5564010 (Vesicle-associated membrane protein 7) in Aedes aegypti

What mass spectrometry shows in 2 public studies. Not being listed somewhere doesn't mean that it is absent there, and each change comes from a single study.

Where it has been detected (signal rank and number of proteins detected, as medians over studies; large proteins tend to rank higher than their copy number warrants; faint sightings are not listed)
  Aag-2 cells (Aedes aegypti with Chikungunya virus)	#810 of 1300 (1 study)
  Aag-2 cells	#900 of 1400 (1 study)
  testis (Aedes aegypti with Wolbachia pipientis)	#1400 of 2400 (1 study)